== Free fatty acids and bile acids in fasting serum of male race-walking athletes ==

Fasting morning serum from young male race walkers, taken before exercise, was analysed by targeted reversed-phase tandem mass spectrometry. The panel covers non-esterified fatty acids of various chain lengths and conjugated and unconjugated bile acids.

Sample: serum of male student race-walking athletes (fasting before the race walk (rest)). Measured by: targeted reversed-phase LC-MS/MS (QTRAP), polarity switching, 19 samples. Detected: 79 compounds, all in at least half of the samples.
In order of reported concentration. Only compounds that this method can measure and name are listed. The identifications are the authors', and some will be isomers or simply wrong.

Oleic acid
Palmitoleic acid
Linoleic acid
Palmitic acid
Stearic acid
Arachidonic acid
alpha-Linolenic acid
Docosahexaenoic acid
Myristic acid
Lauric acid
Glycochenodeoxycholic acid
Capric acid
Dihomo-gamma-linolenic acid
FA 20:2
Vaccenic acid
Heptadecanoic acid
Chenodeoxycholic acid
Pentadecanoic acid
9-Decenoic acid
Deoxycholic acid
Adrenic acid
Glycolithocholic acid 3-sulfate
gamma-Linolenic acid
EPA
Rumenic acid
11-Eicosenoic acid
Glycocholic acid
Myristoleic acid
Glycodeoxycholic acid
Glycoursodeoxycholic acid
3-Hydroxydecanoic acid
trans-2-Decenoic acid
Taurochenodeoxycholic acid
Glycochenodeoxycholic acid 3-sulfate
Glycodeoxycholic acid 3-sulfate
Undecanoic acid
FA 13:0
cis-5-Tetradecenoic acid
FA 22:3
3-Hydroxymyristic acid
Cholic acid
cis-Nonadecenoic acid
Arachidic acid
Taurolithocholic acid 3-sulfate
Taurocholic acid
Ursodeoxycholic acid
Nervonic acid
Lignoceric acid
Taurodeoxycholic acid
FA 20:3
Isochenodeoxycholic acid
Behenic acid
Glycohyocholic acid
Erucic acid
3beta-Deoxycholic acid
Glycolithocholic acid
Stearidonic acid
Nonadecanoic acid
Taurodeoxycholic acid 3-sulfate
Taurochenodeoxycholic acid 3-sulfate
Hyocholic acid
Docosapentaenoic acid
Lithocholic acid
7-Ketolithocholic acid
Norcholic acid
Deoxycholic acid 3-sulfate
omega-Muricholic acid
Allolithocholic acid
3-Oxochenodeoxycholic acid
12-Ketolithocholic acid
3,7,12-Trioxo-5beta-cholanoic acid
Chenodeoxycholic acid 3-sulfate
3beta-Hydroxy-5-cholenoic acid
Phytanic acid
3-Oxodeoxycholic acid
Glycocholic acid 3-sulfate
Lithocholic acid 3-sulfate
Tauro-alpha-muricholic acid
Taurolithocholic acid

Long-chain fatty acids such as oleic, linoleic and palmitic acid head the list, while bile acids are far less abundant. Among bile acids, glycine conjugates such as glycochenodeoxycholic acid are the most abundant, as expected for human serum.